Title: Danio rerio Ctnna2 (Catenin alpha-2)

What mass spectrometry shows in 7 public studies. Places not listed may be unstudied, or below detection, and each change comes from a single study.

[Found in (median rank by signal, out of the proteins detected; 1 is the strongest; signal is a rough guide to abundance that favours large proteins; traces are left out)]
brain [rank 51 of 800 (1 study)]
retina [rank 140 of 1300 (1 study)]
larval trunk [rank 930 of 5700 (1 study)]
larva [rank 1200 of 6000 (1 study)]
eye [rank 1200 of 2700 (1 study)]
embryo [rank 2400 of 7700 (1 study)]

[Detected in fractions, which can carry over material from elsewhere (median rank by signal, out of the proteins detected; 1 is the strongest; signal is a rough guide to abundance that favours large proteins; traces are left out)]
lens, nucleus [rank 370 of 1500 (1 study)]

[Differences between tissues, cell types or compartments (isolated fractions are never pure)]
lens nucleus vs lens cortex, in lens of adult wild-type AB zebrafish: 2.2-fold higher (n=3)